Title: HEATR3 HEAT repeat containing 3 in Sus scrofa [A0A287B9Q1]

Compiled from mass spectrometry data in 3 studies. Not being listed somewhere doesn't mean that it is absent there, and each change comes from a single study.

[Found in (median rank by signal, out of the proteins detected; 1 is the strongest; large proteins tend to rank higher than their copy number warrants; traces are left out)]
• pancreatic ductal organoids: no. 1800 of 8300 (1 study)
• pancreas: no. 2000 of 6900 (1 study)
• duodenum: no. 1700 of 3500 (1 study)
• distal colon: no. 1700 of 3200 (1 study)